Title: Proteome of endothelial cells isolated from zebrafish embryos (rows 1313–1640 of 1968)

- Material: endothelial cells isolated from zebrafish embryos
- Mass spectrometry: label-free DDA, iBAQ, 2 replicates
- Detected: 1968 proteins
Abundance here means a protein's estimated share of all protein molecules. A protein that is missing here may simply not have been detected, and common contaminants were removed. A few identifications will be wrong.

- Metaxin-2 (mtx2) [Q6WFZ4]; 18 ppm, seen in 1 of 2
- H/ACA ribonucleoprotein complex subunit DKC1 (dkc1) [F1Q749]; 18 ppm, seen in 1 of 2
- N-acetyltaurine hydrolase (pter) [Q0P3Z2]; 18 ppm
- Dihydropyrimidinase (dpys) [B1H1J6]; 18 ppm, seen in 1 of 2
- Nucleoprotein TPR (tprb) [Q5RI09]; 18 ppm
- dnajc19 [A7E2P9]; 18 ppm, seen in 1 of 2
- Survival of motor neuron-related-splicing factor 30 (smndc1) [Q7ZV80]; 18 ppm, seen in 1 of 2
- A0A0R4IUB7; 17 ppm
- Paraoxonase (pon2) [Q6NXA5]; 17 ppm, seen in 1 of 2
- COP9 signalosome complex subunit 3 (cops3) [Q6P2U9]; 17 ppm
- Lissencephaly-1 homolog A (pafah1b1a) [Q7T394]; 17 ppm
- Structural maintenance of chromosomes protein (smc4) [E7FGC2]; 17 ppm, seen in 1 of 2
- Putative lipid scramblase CLPTM1 (clptm1) [Q6DEL2]; 17 ppm
- Neutral alpha-glucosidase AB (ganaba) [B3DIZ3]; 17 ppm
- Actin-related protein 2/3 complex subunit (arpc1a) [Q7ZUQ0]; 17 ppm
- Zyxin (zyx) [F1QC03]; 17 ppm, seen in 1 of 2
- Xaa-Pro aminopeptidase 1 (xpnpep1) [A0A286Y8E9]; 17 ppm, seen in 1 of 2
- npepl1 [F1Q6S1]; 17 ppm, seen in 1 of 2
- Ezrin a (ezra) [Q503E6]; 17 ppm
- acad9 [F1QIL6]; 17 ppm, seen in 1 of 2
- Mitochondrial import inner membrane translocase subunit TIM44 (timm44) [A0A2R8PVL6]; 17 ppm, seen in 1 of 2
- UDP-glucose 6-dehydrogenase (ugdh) [A8WGP7]; 17 ppm, seen in 1 of 2
- MOB kinase activator 1Ba (mob1ba) [Q7ZV94]; 17 ppm, seen in 1 of 2
- 5'-3' exoribonuclease (xrn2) [A0A0R4ISJ3]; 17 ppm
- sh3glb1a [F1QGH8]; 17 ppm
- RNA-binding motif protein 39a (rbm39a) [Q803H1]; 17 ppm, seen in 1 of 2
- mrto4 [F1QTS9]; 17 ppm, seen in 1 of 2
- Facilitated glucose transporter 1 (slc2a1a) [Q285P3]; 17 ppm, seen in 1 of 2
- UTP--glucose-1-phosphate uridylyltransferase (ugp2b) [F1QDY2]; 17 ppm
- PDS5 cohesin-associated factor B (pds5b) [A0A0R4IP12]; 16 ppm, seen in 1 of 2
- sept9a [F1RCK9]; 16 ppm, seen in 1 of 2
- iars [F1QSY7]; 16 ppm, seen in 1 of 2
- Cysteine and glycine-rich protein 2 (csrp2) [Q6P2T6]; 16 ppm, seen in 1 of 2
- Lamin A (lmna) [B3DKC5]; 16 ppm
- Uridine 5'-monophosphate synthase (umps) [B8JLL1]; 16 ppm
- Cytochrome c oxidase subunit 1 (mt-co1) [Q9MIY8]; 16 ppm, seen in 1 of 2
- Density-regulated protein (denr) [Q6DH65]; 16 ppm, seen in 1 of 2
- Ubiquitin thioesterase (otub1a) [Q6DH16]; 16 ppm, seen in 1 of 2
- Large ribosomal subunit protein mL44 (mrpl44) [F1RB48]; 16 ppm, seen in 1 of 2
- Serine/arginine-rich splicing factor 9 (srsf9) [F1QVC6]; 16 ppm, seen in 1 of 2
- BOS complex subunit NOMO1 (nomo) [X1WEJ6]; 16 ppm
- Importin subunit alpha (kpna4) [F1QEW3]; 16 ppm, seen in 1 of 2
- Glycerol-3-phosphate dehydrogenase (gpd1b) [F1QGK0]; 16 ppm
- ADP-ribosylation factor 6 (arf6b) [Q6P2U5]; 16 ppm, seen in 1 of 2
- Methylthioribulose-1-phosphate dehydratase (apip) [Q66I75]; 16 ppm, seen in 1 of 2
- nars [B8A5D3]; 16 ppm, seen in 1 of 2
- A0A0G2L974; 16 ppm
- Protein tyrosine phosphatase 4A2b (ptp4a2b) [Q6TLG9]; 16 ppm, seen in 1 of 2
- Ester hydrolase C11orf54 homolog (zgc:85789) [Q6NWE0]; 16 ppm, seen in 1 of 2
- hcfc1b [A8WIP5]; 16 ppm
- Protein quaking-A (qkia) [Q6P0D0]; 16 ppm, seen in 1 of 2
- Importin subunit alpha (kpna3) [Q8JFT7]; 15 ppm, seen in 1 of 2
- Anamorsin (ciapin1) [Q6AZB3]; 15 ppm, seen in 1 of 2
- A0A0R4IFK9; 15 ppm
- Calcium-binding protein 39-like (cab39l) [Q5U373]; 15 ppm, seen in 1 of 2
- Zinc finger CCHC domain-containing protein 8 isoform X2 (zcchc8) [A2BIQ8]; 15 ppm, seen in 1 of 2
- Phosphoserine aminotransferase (psat1) [Q803I7]; 15 ppm, seen in 1 of 2
- Aminomethyltransferase (amt) [A9C3Q7]; 15 ppm
- Dynamin-2 (dnm2a) [Q4V8Z7]; 15 ppm, seen in 1 of 2
- Tyrosine--tRNA ligase, cytoplasmic (yars1) [Q6TGS6]; 15 ppm, seen in 1 of 2
- Uncharacterized protein LOC541492 (zgc:110843) [Q58EB0]; 15 ppm, seen in 1 of 2
- DNA (cytosine-5-)-methyltransferase (dnmt3ba) [B0S581]; 15 ppm
- Lymphocyte specific protein 1 b isoform 1 (lsp1b) [A0A0G2KYR2]; 15 ppm
- Aconitate hydratase (aco1) [F1QM42]; 15 ppm
- Kinesin-like protein (kif5ba) [F1R5M2]; 15 ppm
- Heat shock protein 75 kDa, mitochondrial (trap1) [F1Q9X9]; 15 ppm
- ADP-ribosylation factor-like protein 1 (arl1) [Q6DGK1]; 14 ppm, seen in 1 of 2
- Bifunctional glutamate/proline--tRNA ligase (eprs1) [F1QP23]; 14 ppm
- Proline-rich coiled-coil 2C (prrc2c) [A0A286YBN1]; 14 ppm
- VAMP (vesicle-associated membrane protein)-associated protein B and C (vapb) [Q6P2B0]; 14 ppm, seen in 1 of 2
- zgc:101858 [A2BF91]; 14 ppm
- Serine/arginine-rich splicing factor 10 (srsf10b) [Q7SZS0]; 14 ppm, seen in 1 of 2
- rbbp5 [F1QST7]; 14 ppm
- Glycerophosphocholine cholinephosphodiesterase ENPP6 (enpp6) [Q5BKW7]; 14 ppm
- Flotillin (flot1a) [F1QEW4]; 14 ppm
- High mobility group nucleosomal-binding domain 7 (hmgn7) [A1A5Y7]; 14 ppm, seen in 1 of 2
- N-ethylmaleimide sensitive fusion protein attachment protein alpha (napab) [Q7T2F5]; 14 ppm, seen in 1 of 2
- Sperm-associated antigen 7 homolog (spag7) [Q7SYJ9]; 14 ppm, seen in 1 of 2
- Mitochondrial fission 1 protein (fis1) [A0A2R8Q8G0]; 14 ppm, seen in 1 of 2
- Short chain dehydrogenase/reductase family 16C, member 5a (sdr16c5a) [A8E7S3]; 14 ppm, seen in 1 of 2
- Eosinophil peroxidase isoform 2 precursor (mpx) [F1Q944]; 14 ppm
- Eukaryotic translation initiation factor 2 subunit 1 (eif2s1a) [Q7ZWD3]; 14 ppm, seen in 1 of 2
- Charged multivesicular body protein 3 (chmp3) [Q6NY88]; 14 ppm, seen in 1 of 2
- Anion exchange protein (slc4a2a) [B0S7B8]; 13 ppm
- DNA topoisomerase 2 (top2b) [Q1LUT2]; 13 ppm, seen in 1 of 2
- A0A0R4J8E6; 13 ppm, seen in 1 of 2
- Selenoprotein F (selenof) [Q802F3]; 13 ppm, seen in 1 of 2
- Dihydropyrimidinase-related protein 3 (dpysl3) [Q52PJ5]; 13 ppm, seen in 1 of 2
- Mitochondrial import receptor subunit TOM7 homolog (tomm7) [Q0P4E8]; 13 ppm, seen in 1 of 2
- CABZ01073334.1 [E7EYA8]; 13 ppm
- ATP-binding cassette sub-family F member 1 (abcf1) [A0A2R8QRC7]; 13 ppm
- Serine/threonine-protein phosphatase (ppp3ccb) [F1QF86]; 13 ppm, seen in 1 of 2
- Serine/threonine-protein phosphatase 2A 55 kDa regulatory subunit B (ppp2r2ab) [A2BG80]; 13 ppm, seen in 1 of 2
- lrpprc [F5H8N4]; 13 ppm
- Pinin (pnn) [F1QT45]; 13 ppm, seen in 1 of 2
- dhrs13a.1 [F6PBQ1]; 13 ppm, seen in 1 of 2
- GRB10-interacting GYF protein 2 (gigyf2) [Q4KME6]; 13 ppm, seen in 1 of 2
- Very-long-chain 3-oxoacyl-CoA reductase-B (hsd17b12b) [Q6QA33]; 13 ppm, seen in 1 of 2
- Thiosulfate sulfurtransferase/rhodanese-like domain-containing protein 1 (LOC561325) [A0A0G2KNS1]; 13 ppm, seen in 1 of 2
- faf2 [F1Q6Z1]; 13 ppm, seen in 1 of 2
- Plectin b (plecb) [A0A0R4IJ71]; 13 ppm
- Inositol-1-monophosphatase (impa1) [Q6DGB2]; 13 ppm, seen in 1 of 2
- AT-rich interactive domain-containing protein 3 (arid3b) [A0A0R4IZF6]; 13 ppm
- Major vault protein (mvp) [Q6P3L0]; 13 ppm
- ADP-ribosylation factor-like 8A (arl8a) [F8W2P1]; 13 ppm, seen in 1 of 2
- Death-associated protein-like 1 homolog (dap1b) [Q9I9N0]; 12 ppm, seen in 1 of 2
- OCIA domain-containing 2 (ociad2) [Q5RHX2]; 12 ppm, seen in 1 of 2
- Splicing factor 3B subunit 1 (sf3b1) [F1QQZ1]; 12 ppm
- ivd [A0A286Y9D4]; 12 ppm, seen in 1 of 2
- Nucleolar and coiled-body phosphoprotein 1 (nolc1) [B8JIY2]; 12 ppm, seen in 1 of 2
- Non-selective voltage-gated ion channel VDAC3 (zgc:56235) [Q7ZV39]; 12 ppm, seen in 1 of 2
- Dual specificity mitogen-activated protein kinase kinase 2 (map2k2a) [Q1LY62]; 12 ppm, seen in 1 of 2
- Hexokinase (hk1) [Q6NX09]; 12 ppm, seen in 1 of 2
- Phosphatidylinositol 5-phosphate 4-kinase type-2 gamma (pip4k2c) [Q6IQE1]; 12 ppm
- A0A2R8QNC7; 12 ppm, seen in 1 of 2
- si:ch211-51e12.7 [Q1LVB8]; 12 ppm
- Eukaryotic translation initiation factor 3 subunit J-A (eif3ja) [Q7SXU0]; 12 ppm, seen in 1 of 2
- small monomeric GTPase (rac1a) [Q7ZSZ9]; 12 ppm, seen in 1 of 2
- L-lactate dehydrogenase A chain (ldha) [Q9PVK5]; 12 ppm, seen in 1 of 2
- Cell division cycle 5-like protein (cdc5l) [E9QIC1]; 12 ppm
- Metadherin a (mtdha) [A8DZ70]; 12 ppm
- Cleavage stimulation factor subunit 1 (cstf1) [F1QFK9]; 12 ppm, seen in 1 of 2
- Alpha-1,4 glucan phosphorylase (pygl) [F8W5B8]; 12 ppm
- Leucine-rich repeat-containing protein 59 (lrrc59) [Q6NWG1]; 12 ppm, seen in 1 of 2
- Protein RER1 (rer1) [Q6PE45]; 12 ppm, seen in 1 of 2
- Tyrosine-protein kinase BAZ1B (baz1b) [A2BIL7]; 11 ppm, seen in 1 of 2
- Inactive all-trans-retinol 13,14-reductase (retsatl) [B0S6C5]; 11 ppm, seen in 1 of 2
- DnaJ homolog subfamily C member 7 (dnajc7) [A0A0R4IFJ1]; 11 ppm, seen in 1 of 2
- Protein MEMO1 (memo1) [Q803S3]; 11 ppm, seen in 1 of 2
- Splicing factor U2AF subunit (u2af2b) [Q6P022]; 11 ppm, seen in 1 of 2
- COP9 signalosome complex subunit 5 (cops5) [Q6PC30]; 11 ppm
- bola1 [F1R2T4]; 11 ppm, seen in 1 of 2
- apool [A0A2R8QES3]; 11 ppm, seen in 1 of 2
- Large ribosomal subunit protein uL24m (mrpl24) [Q6DH02]; 11 ppm, seen in 1 of 2
- A0A0R4ILH7; 11 ppm, seen in 1 of 2
- Charged multivesicular body protein 6 (chmp6) [Q503V0]; 11 ppm, seen in 1 of 2
- Proteolipid protein 2 (plp2b) [B0S6H4]; 11 ppm, seen in 1 of 2
- Charged multivesicular body protein 2a (chmp2a) [Q7ZW25]; 11 ppm, seen in 1 of 2
- 3'-phosphoadenosine 5'-phosphosulfate synthase 2 (papss2b) [Q802U9]; 11 ppm, seen in 1 of 2
- txnrd1 [Q7T2C8]; 11 ppm
- Coatomer subunit delta (arcn1a) [Q7ZW27]; 11 ppm, seen in 1 of 2
- Scaffold protein ILK (ilk) [Q6PHD6]; 11 ppm, seen in 1 of 2
- Signal recognition particle subunit SRP68 (srp68) [A7YYE9]; 11 ppm, seen in 1 of 2
- ATP-binding cassette sub-family F member 2 (abcf2a) [F1QZ64]; 11 ppm, seen in 1 of 2
- Programmed cell death protein 10-A (pdcd10a/pdcd10b) [Q6PHH3]; 11 ppm, seen in 1 of 2
- Nuclear receptor-interacting protein 2 (nrip2) [B0S7J7]; 11 ppm, seen in 1 of 2
- Tricarboxylate transport protein B, mitochondrial (slc25a1b) [F1R4U0]; 11 ppm, seen in 1 of 2
- DnaJ homolog subfamily C member 2 (dnajc2) [Q6NWJ4]; 11 ppm, seen in 1 of 2
- small monomeric GTPase (ralba) [Q6DC92]; 11 ppm, seen in 1 of 2
- Mitochondrial carnitine/acylcarnitine carrier protein (slc25a20) [Q6P5K6]; 11 ppm, seen in 1 of 2
- Nucleoporin SEH1 (seh1l) [Q6TGU2]; 11 ppm
- Protein MIX23 (mix23) [Q6PBK1]; 11 ppm, seen in 1 of 2
- NADH-ubiquinone oxidoreductase chain 5 (mt-nd5) [Q9MIY0]; 10 ppm
- Heat shock 70 kDa protein 4a (hspa4a) [Q7ZU46]; 10 ppm
- N-alpha-acetyltransferase 50 (naa50) [Q6DBY2]; 10 ppm, seen in 1 of 2
- Signal peptidase complex subunit 2 (spcs2) [Q5BJI9]; 10 ppm, seen in 1 of 2
- Short/branched chain specific acyl-CoA dehydrogenase, mitochondrial (acadsb) [F1QFQ7]; 10 ppm
- Cysteine desulfurase (nfs1) [Q1LYQ9]; 10 ppm
- Testin (tes) [F1QNJ3]; 10 ppm, seen in 1 of 2
- Betaine--homocysteine S-methyltransferase 1 (bhmt) [Q32LQ4]; 10 ppm
- Very-long-chain 3-oxoacyl-CoA reductase-A (hsd17b12a) [Q6P3L6]; 10 ppm, seen in 1 of 2
- Spectrin beta chain (sptbn2) [F1QXB0]; 10 ppm
- slc26a1 [F1QFG1]; 10 ppm, seen in 1 of 2
- Cyclin-dependent kinase 15 (cdk15) [Q1RLU9]; 10 ppm, seen in 1 of 2
- RNA-binding protein PNO1 (pno1) [Q6VEU3]; 10 ppm, seen in 1 of 2
- Actinin alpha 3b (actn3b) [Q8AX99]; 10 ppm
- IST1 homolog (ist1) [F1R0S8]; 10 ppm, seen in 1 of 2
- WD repeat-containing protein 26 (wdr26) [Q5SP67]; 10 ppm, seen in 1 of 2
- Solute carrier family 26 member 6 (slc26a6.2) [A9C3T3]; 10 ppm
- RNA-binding motif protein 39b (rbm39b) [Q58ER0]; 10 ppm, seen in 1 of 2
- Heat shock cognate 71 kDa protein (hsp70.3) [Q6PH56]; 9.9 ppm, seen in 1 of 2
- A0A0R4IAH3; 9.9 ppm, seen in 1 of 2
- nap1l4b [F1QRV6]; 9.9 ppm, seen in 1 of 2
- BAG family molecular chaperone regulator 1 (bag1) [A5PLC6]; 9.8 ppm, seen in 1 of 2
- Casein kinase I isoform alpha (csnk1a1) [Q8JGT0]; 9.8 ppm, seen in 1 of 2
- scfd1 [B3DKI8]; 9.8 ppm
- Uncharacterized protein LOC393431 (zgc:63587) [Q7SY26]; 9.7 ppm, seen in 1 of 2
- ATP-binding cassette sub-family E member 1 (abce1) [Q6TNW3]; 9.7 ppm, seen in 1 of 2
- A0A0R4IM03; 9.7 ppm
- carbonyl reductase (NADPH) (cbr1) [Q7SYD0]; 9.6 ppm, seen in 1 of 2
- Si:ch211-11k18.4 (si:ch211-11k18.4) [E7F0T8]; 9.6 ppm, seen in 1 of 2
- Ribosomal protein S6 kinase (rps6ka3a) [A0A0R4ID09]; 9.6 ppm, seen in 1 of 2
- A0A0G2L9K3; 9.6 ppm
- Protein transport protein Sec23A (sec23a) [Q7SZE5]; 9.6 ppm
- eml2 [X1WFN0]; 9.6 ppm
- Lysosome membrane protein 2a (scarb2a) [Q8JGR8]; 9.6 ppm, seen in 1 of 2
- A0A0G2KJM7; 9.6 ppm, seen in 1 of 2
- General vesicular transport factor p115 (uso1) [A0A2R8QLN9]; 9.5 ppm, seen in 1 of 2
- Synaptobrevin homolog YKT6 (ykt6) [Q7ZUN8]; 9.5 ppm, seen in 1 of 2
- Sterol carrier protein 2b (scp2b) [Q5XJS3]; 9.5 ppm, seen in 1 of 2
- Exosome complex component RRP4 (exosc2) [F8W3K6]; 9.4 ppm, seen in 1 of 2
- Endothelial differentiation-related factor 1 homolog (edf1) [Q6PBY3]; 9.4 ppm, seen in 1 of 2
- IK cytokine (ik) [Q860B9]; 9.4 ppm, seen in 1 of 2
- Serine/threonine protein phosphatase 2A regulatory subunit (ppp2r5eb) [Q7ZUQ2]; 9.4 ppm, seen in 1 of 2
- Peptidyl-prolyl cis-trans isomerase (ppifb) [F1QLH1]; 9.4 ppm, seen in 1 of 2
- Aminopeptidase B (rnpep) [Q6DGD8]; 9.4 ppm
- Asparagine synthetase [glutamine-hydrolyzing] (asns) [A3KQK2]; 9.3 ppm, seen in 1 of 2
- Phosphatidylinositol-binding clathrin assembly protein (picalma) [F1QKW9]; 9.3 ppm
- Zgc:85777 (zgc:85777) [Q6NWF0]; 9.3 ppm, seen in 1 of 2
- Sister chromatid cohesion protein PDS5 homolog A (pds5a) [A1L1F4]; 9.2 ppm
- A0A140LFU9; 9.2 ppm, seen in 1 of 2
- 26S proteasome non-ATPase regulatory subunit 4 (psmd4a) [Q6IQC6]; 9 ppm, seen in 1 of 2
- Ras-related protein rab7-like (zgc:100918) [Q641M4]; 9 ppm, seen in 1 of 2
- Apolipoprotein Bb, tandem duplicate 1 (apobb.1) [Q5TZ29]; 9 ppm
- Phosphatidylethanolamine binding protein (pebp1) [Q6NYS4]; 8.9 ppm, seen in 1 of 2
- nup160 [X1WEZ6]; 8.9 ppm
- GDP-fucose protein O-fucosyltransferase 1 (pofut1) [F1R676]; 8.9 ppm, seen in 1 of 2
- A0A2R8Q4A3; 8.9 ppm, seen in 1 of 2
- Adenylosuccinate lyase (adsl) [F1R293]; 8.8 ppm, seen in 1 of 2
- Copine-3 (cpne3) [A0A0R4IUW1]; 8.7 ppm, seen in 1 of 2
- Deoxyribodipyrimidine photo-lyase (cpdp) [Q7SYI9]; 8.7 ppm, seen in 1 of 2
- Heterogeneous nuclear ribonucleoprotein D (hnrnpd) [F1Q8A5]; 8.6 ppm, seen in 1 of 2
- A0A0R4IVD8; 8.6 ppm
- Structural maintenance of chromosomes protein (smc1b) [X1WEJ1]; 8.6 ppm, seen in 1 of 2
- Translin (tsn) [Q4V9N1]; 8.6 ppm, seen in 1 of 2
- SWI/SNF-related matrix-associated actin-dependent regulator of chromatin subfamily D member 1 (smarcd1) [Q802C8]; 8.5 ppm, seen in 1 of 2
- Inosine-5'-monophosphate dehydrogenase 2 (impdh2) [B0UXP9]; 8.5 ppm
- Glycerate kinase (glyctk) [Q08BL7]; 8.5 ppm
- N-acylneuraminate cytidylyltransferase A (cmasa) [Q0E671]; 8.4 ppm, seen in 1 of 2
- si:dkey-28n18.9 [X1WFU5]; 8.4 ppm, seen in 1 of 2
- N-terminal amino-acid N(alpha)-acetyltransferase NatA (naa10) [Q7T3B8]; 8.4 ppm, seen in 1 of 2
- Cysteine--tRNA ligase, cytoplasmic (cars1) [E7FGP2]; 8.3 ppm, seen in 1 of 2
- creatine kinase (ckba) [Q08BV6]; 8.3 ppm, seen in 1 of 2
- Pericentrin (pcnt) [I3ISP1]; 8.3 ppm, seen in 1 of 2
- farsb [F1Q820]; 8.3 ppm, seen in 1 of 2
- Coronin (coro7) [A0A0H2UKT7]; 8.3 ppm, seen in 1 of 2
- Zinc finger RNA-binding protein (zfr) [Q6PCR6]; 8.2 ppm, seen in 1 of 2
- Pumilio homolog 1 (pum1) [A0A0R4IWL6]; 8.2 ppm
- ddx18 [F1QLW8]; 8.1 ppm, seen in 1 of 2
- Ribosomal protein L7-like 1 (rpl7l1) [Q6PFJ0]; 8.1 ppm, seen in 1 of 2
- Aspartyl aminopeptidase (dnpep) [Q803B5]; 8.1 ppm, seen in 1 of 2
- U4/U6 small nuclear ribonucleoprotein Prp31 (prpf31) [Q7SXM7]; 8 ppm, seen in 1 of 2
- WD40 repeat-containing protein SMU1 (smu1) [Q7ZVA0]; 7.9 ppm, seen in 1 of 2
- A0A1D5NSX1; 7.9 ppm, seen in 1 of 2
- tra2b [B0V332]; 7.8 ppm, seen in 1 of 2
- Adipocyte plasma membrane-associated protein (apmap) [Q803F5]; 7.8 ppm, seen in 1 of 2
- Signal recognition particle subunit SRP72 (srp72) [F1QDJ9]; 7.8 ppm, seen in 1 of 2
- si:ch211-196h16.4 [F1QBQ1]; 7.8 ppm, seen in 1 of 2
- small monomeric GTPase (rab8b) [A5PLC7]; 7.7 ppm, seen in 1 of 2
- Argininosuccinate lyase (asl) [F1RA91]; 7.7 ppm, seen in 1 of 2
- LOC100330539 [E7EYC3]; 7.7 ppm, seen in 1 of 2
- mccc2 [A2BIN5]; 7.7 ppm, seen in 1 of 2
- carnitine O-palmitoyltransferase (cpt1aa) [Q1MTA9]; 7.7 ppm, seen in 1 of 2
- Splicing factor 3A subunit 2 (sf3a2) [Q7ZVD4]; 7.6 ppm, seen in 1 of 2
- Transmembrane phosphatase with tensin homology (tpte) [F1QG29]; 7.6 ppm, seen in 1 of 2
- Sialidase-1 (neu1) [Q1LWP9]; 7.5 ppm, seen in 1 of 2
- Sdcbp protein (sdcbp2) [Q803J6]; 7.5 ppm, seen in 1 of 2
- Malic enzyme (me2) [A5PN55]; 7.4 ppm, seen in 1 of 2
- Phosphatidylinositol-binding clathrin assembly protein (si:ch211-200p22.4) [B7ZDD1]; 7.4 ppm, seen in 1 of 2
- Protein PRRC1 (prrc1) [Q5XJA3]; 7.4 ppm, seen in 1 of 2
- Plexin b2a (plxnb2a.1) [F1QBC0]; 7.4 ppm, seen in 1 of 2
- Myosin-binding protein H (mybphb) [A6H8Q3]; 7.4 ppm, seen in 1 of 2
- Probable ATP-dependent RNA helicase DDX23 (ddx23) [Q6P9Z2]; 7.3 ppm, seen in 1 of 2
- BOS complex subunit ncln (ncln) [Q6NZ07]; 7.3 ppm, seen in 1 of 2
- Fructose-1,6-bisphosphatase 1 (fbp1b) [Q7T337]; 7.3 ppm, seen in 1 of 2
- Succinyl-CoA:3-ketoacid-coenzyme A transferase (oxct1a) [Q6AZB2]; 7.3 ppm, seen in 1 of 2
- Ubiquitin carboxyl-terminal hydrolase (usp10) [A0A0R4IVE2]; 7.3 ppm, seen in 1 of 2
- A0A0G2KZA4; 7.2 ppm, seen in 1 of 2
- ubap2a [F1QV64]; 7.2 ppm, seen in 1 of 2
- Aspartyl/asparaginyl beta-hydroxylase isoform X3 (unm_hu7910) [A0A2R8QJF6]; 7.2 ppm, seen in 1 of 2
- Partner of Y14 and mago (pym1) [Q6PH11]; 7.2 ppm, seen in 1 of 2
- A0A0R4IV90; 7.2 ppm, seen in 1 of 2
- Polypyrimidine tract-binding protein 1 (ptbp1b) [F1QKG2]; 7.2 ppm, seen in 1 of 2
- mrpl46 [F1Q8L0]; 7.2 ppm, seen in 1 of 2
- eif5b [F1QB47]; 7.2 ppm, seen in 1 of 2
- Protein NipSnap homolog 2 (nipsnap2) [Q9PU58]; 7.1 ppm, seen in 1 of 2
- Heme oxygenase (hmox1a) [B0UXS0]; 7.1 ppm, seen in 1 of 2
- Striatin (strn) [A1L1U1]; 7.1 ppm, seen in 1 of 2
- Glucose-6-phosphate isomerase (gpib) [A8DZE4]; 7.1 ppm, seen in 1 of 2
- ATPase GET3 (get3) [Q6IQE5]; 7 ppm, seen in 1 of 2
- COP9 signalosome complex subunit 2 (cops2) [Q6IQT4]; 7 ppm, seen in 1 of 2
- LUC7 domain-containing protein (CH73-131E21.2) [A3KMT0]; 7 ppm, seen in 1 of 2
- Ran-binding protein 3 (ranbp3b) [Q6PCR4]; 6.9 ppm
- mllt4a [U3JA65]; 6.9 ppm
- Serine/threonine-protein phosphatase (ppp5c) [F6NMN3]; 6.9 ppm
- AP complex subunit beta (ap1b1) [A5PMS9]; 6.9 ppm, seen in 1 of 2
- gcn1l1 [F1R8B4]; 6.9 ppm, seen in 1 of 2
- Malignant T-cell-amplified sequence 1 (mcts1) [Q7ZV34]; 6.8 ppm, seen in 1 of 2
- ctsh [F1R4G6]; 6.8 ppm, seen in 1 of 2
- Multifunctional protein CAD (cad) [U3JAV8]; 6.8 ppm, seen in 1 of 2
- Ribosomal L1 domain-containing protein 1 (rsl1d1) [F1R8M8]; 6.8 ppm, seen in 1 of 2
- Microtubule-associated protein RP/EB family member 2 (mapre2) [A7MC00]; 6.8 ppm, seen in 1 of 2
- Nuclear receptor subfamily 2 group F member 1-A (nr2f1a) [Q06725]; 6.8 ppm, seen in 1 of 2
- Membrane-associated progesterone receptor component 2 (pgrmc2) [Q7SZC7]; 6.8 ppm, seen in 1 of 2
- Signal recognition particle subunit SRP54 (srp54) [Q7ZVN5]; 6.8 ppm, seen in 1 of 2
- eif4g2a [F1R9I0]; 6.8 ppm, seen in 1 of 2
- Crooked neck-like protein 1 (crnkl1) [Q803R7]; 6.6 ppm, seen in 1 of 2
- Heat shock 70 kDa protein 12A (hspa12a) [F1Q8K1]; 6.6 ppm, seen in 1 of 2
- polr2b [A0A0R4IXL0]; 6.5 ppm, seen in 1 of 2
- Histone-arginine methyltransferase CARM1 (carm1) [Q6DC04]; 6.5 ppm, seen in 1 of 2
- Fast skeletal muscle troponin T (tnnt3a) [Q9I8U9]; 6.5 ppm, seen in 1 of 2
- Actin-related protein 2/3 complex subunit 5 (arpc5b) [Q7ZWH4]; 6.5 ppm, seen in 1 of 2
- atad3b [F1QRF8]; 6.5 ppm, seen in 1 of 2
- Nuclear pore membrane glycoprotein 210 (nup210) [F1QC46]; 6.4 ppm
- YTH domain-containing family protein (ythdf1) [Q802Z0]; 6.4 ppm, seen in 1 of 2
- myo1c [E7F5R7]; 6.4 ppm, seen in 1 of 2
- safb [Q1LV81]; 6.4 ppm, seen in 1 of 2
- A0A0G2KZE8; 6.4 ppm, seen in 1 of 2
- Nuclear pore complex protein Nup85 (nup85) [Q6DBY0]; 6.4 ppm, seen in 1 of 2
- 5'-nucleotidase, cytosolic IB b (nt5c1bb) [F1QI68]; 6.4 ppm, seen in 1 of 2
- Uroporphyrinogen decarboxylase (urod) [Q9PTS2]; 6.3 ppm, seen in 1 of 2
- [tau protein] kinase (gsk3ab) [Q9YH61]; 6.3 ppm, seen in 1 of 2
- glod4 [A8E5F3]; 6.2 ppm, seen in 1 of 2
- Nucleolar GTP-binding protein 1 (gtpbp4) [Q6DRI5]; 6.2 ppm
- COP9 signalosome complex subunit 1 (gps1) [A0AUR9]; 6.2 ppm, seen in 1 of 2
- DNA-directed RNA polymerase subunit (polr2a) [A0A0R4IMS9]; 6.2 ppm
- Aldehyde dehydrogenase 16 family, member A1 (aldh16a1) [F1QGP1]; 6.2 ppm, seen in 1 of 2
- CUGBP Elav-like family member 2 (celf2) [Q6P0B1]; 6.2 ppm, seen in 1 of 2
- Dynein light intermediate chain (dync1li2) [F1RB89]; 6.2 ppm, seen in 1 of 2
- Macrophage-capping protein (scinlb) [A5PMZ3]; 6.2 ppm, seen in 1 of 2
- Glyoxylate reductase/hydroxypyruvate reductase (zgc:136493) [F1QW85]; 6.2 ppm, seen in 1 of 2
- pgm3 [F1QHK0]; 6.1 ppm, seen in 1 of 2
- A0A0N4SU43; 6 ppm
- hmbsb [F1R6A1]; 6 ppm, seen in 1 of 2
- actr10 [I3ITK2]; 6 ppm, seen in 1 of 2
- Atlastin 3 (atl3) [A2CEM4]; 6 ppm
- Mothers against decapentaplegic homolog 2 (smad2) [Q9I9P9]; 5.9 ppm, seen in 1 of 2
- Stabilin 2 (stab2) [F6P8Y7]; 5.9 ppm
- Interleukin enhancer-binding factor 3a (ilf3a) [F1QZW7]; 5.9 ppm, seen in 1 of 2
- itga1 [E7F2X5]; 5.9 ppm, seen in 1 of 2
- Enolase-phosphatase E1 (enoph1) [Q6GMI7]; 5.9 ppm, seen in 1 of 2
- Pre-mRNA-splicing factor 18 (prpf18) [Q6GMH0]; 5.9 ppm, seen in 1 of 2
- Cell cycle-associated protein 1a (caprin1a) [E7FDQ5]; 5.8 ppm, seen in 1 of 2
- A0A0R4IW96; 5.8 ppm, seen in 1 of 2
- A0A2R8QDF0; 5.8 ppm, seen in 1 of 2
- Kinectin 1 (ktn1) [F1QJA1]; 5.7 ppm
- Insulin-degrading enzyme (ide) [A0A0R4IL71]; 5.7 ppm
- Vesicle-fusing ATPase (nsfb) [F1QGG3]; 5.7 ppm, seen in 1 of 2